== Rnf141 RING finger protein 141, Rattus norvegicus [Q6IV57] ==

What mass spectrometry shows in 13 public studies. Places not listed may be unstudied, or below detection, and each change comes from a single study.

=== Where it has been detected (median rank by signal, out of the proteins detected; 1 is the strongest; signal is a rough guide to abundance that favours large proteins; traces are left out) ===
spinal cord — rank 2400 of 5700 (4 studies, 930 to 5000)
trigeminal ganglion — rank 2400 of 4800 (1 study)
hippocampus — rank 3100 of 6800 (4 studies, 2000 to 4000)
frontal cortex — rank 3100 of 5800 (2 studies, 2800 to 3500)
lateral septum — rank 2600 of 3800 (1 study)
nucleus accumbens — rank 3400 of 5900 (2 studies, 2700 to 4100)